Xenopus laevis got1.S (Aspartate aminotransferase)

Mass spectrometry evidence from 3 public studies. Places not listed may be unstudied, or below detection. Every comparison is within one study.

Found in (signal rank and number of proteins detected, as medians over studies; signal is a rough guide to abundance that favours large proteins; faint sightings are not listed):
- oocytes  no. 71 of 5100 (1 study)
- D11 blastomere  no. 140 of 430 (1 study)
- animal cap blastomeres  no. 210 of 740 (1 study)

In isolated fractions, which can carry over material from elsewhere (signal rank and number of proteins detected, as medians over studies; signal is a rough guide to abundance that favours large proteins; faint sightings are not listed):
- D11 blastomere, aspirated subcellular portion  no. 95 of 1200 (1 study)